## Pkc53E (Protein kinase C, brain isozyme), Drosophila melanogaster

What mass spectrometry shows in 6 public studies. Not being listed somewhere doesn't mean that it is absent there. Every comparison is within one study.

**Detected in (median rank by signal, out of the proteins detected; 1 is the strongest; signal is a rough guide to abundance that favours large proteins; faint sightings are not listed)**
* head	no. 830 of 4600 (4 studies, 360 to 1100)
* larva	no. 1700 of 5000 (1 study)
* prepupa	no. 2200 of 6900 (1 study)

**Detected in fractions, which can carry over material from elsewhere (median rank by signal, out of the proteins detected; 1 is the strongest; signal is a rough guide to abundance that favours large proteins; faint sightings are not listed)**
* brain, mitochondria	no. 590 of 2000 (1 study)